# DNaJ domain (Prokaryotic heat shock protein) (dnj-15), Caenorhabditis elegans [Q21324]

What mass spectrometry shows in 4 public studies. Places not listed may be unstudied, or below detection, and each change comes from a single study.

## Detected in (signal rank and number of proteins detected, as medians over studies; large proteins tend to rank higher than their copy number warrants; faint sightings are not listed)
* whole organism: #3000 of 4500 (1 study)
* whole animal: #4100 of 6000 (1 study)

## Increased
* day 5 vs day 1 of adulthood, wild type, in whole adult C. elegans worms: 1.7x (n=4)

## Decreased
* ncl-1 RNAi vs control RNAi at adult day 6, in whole adult Caenorhabditis elegans worms fed E. coli HT115: 11x (n=5)